Os06g0604500, Os06g0604500 protein in Oryza sativa [A0A0P0WYL3]

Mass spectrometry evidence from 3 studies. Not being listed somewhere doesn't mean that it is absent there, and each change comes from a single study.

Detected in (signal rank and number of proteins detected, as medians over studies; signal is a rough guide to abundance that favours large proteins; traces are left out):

* leaf: rank 3500 of 7800 (3 studies, 3100 to 4200)
* seed: rank 4100 of 6000 (1 study)

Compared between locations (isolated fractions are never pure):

* Oryza sativa | seed vs leaf | 1.6x lower (n=3)